ncbp1 (Nuclear cap-binding protein subunit 1), Danio rerio [A0A8M2B3F0]

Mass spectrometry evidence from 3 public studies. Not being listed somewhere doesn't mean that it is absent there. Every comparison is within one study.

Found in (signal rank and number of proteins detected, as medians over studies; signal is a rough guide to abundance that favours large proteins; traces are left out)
• gastrointestinal tract; no. 360 of 1700 (1 study)
• liver; no. 2100 of 5200 (1 study)
• embryo; no. 3000 of 7700 (1 study)